# NUDT21, Cleavage and polyadenylation specificity factor subunit 5, Equus caballus

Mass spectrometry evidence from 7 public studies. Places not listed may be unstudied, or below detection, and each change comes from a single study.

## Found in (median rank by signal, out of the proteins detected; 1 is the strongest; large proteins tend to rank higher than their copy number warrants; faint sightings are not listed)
endometrium: #380 of 2000 (1 study)
myofibroblasts: #1000 of 3200 (1 study)
articular cartilage: #1100 of 3000 (1 study)
superficial digital flexor tendon: #1800 of 4600 (1 study)
common digital extensor tendon: #1600 of 3800 (1 study)
deep digital flexor tendon: #1700 of 3900 (1 study)
left atrium: #1900 of 3500 (2 studies, 1400 to 2400)
right atrium: #2000 of 3900 (2 studies, 1900 to 2200)
left ventricle: #2000 of 3600 (2 studies, 1700 to 2200)
right ventricle: #2400 of 4600 (1 study)